**Akkermansia muciniphila Amuc_0392 – Coagulation factor 5/8 type domain protein**

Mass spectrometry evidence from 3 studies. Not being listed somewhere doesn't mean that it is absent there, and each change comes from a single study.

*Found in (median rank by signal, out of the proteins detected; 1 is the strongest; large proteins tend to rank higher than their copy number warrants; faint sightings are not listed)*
- cultured cells — no. 180 of 1100 (2 studies, 110 to 240)
- feces (Mus musculus with Bacteroides caecimuris with Akkermansia muciniphila) — no. 1300 of 3900 (1 study)

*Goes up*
- added Akkermansia muciniphila vs Bacteroides caecimuris alone, in control mice [feces of gnotobiotic mice colonized with Bacteroides caecimuris]: quantified only in wild type, +Akkermansia (n=6)
- added Akkermansia muciniphila vs Bacteroides caecimuris alone, in Hsp60-deleted mice [feces of gnotobiotic mice colonized with Bacteroides caecimuris]: quantified only in Hsp60 deletion, +Akkermansia (n=6)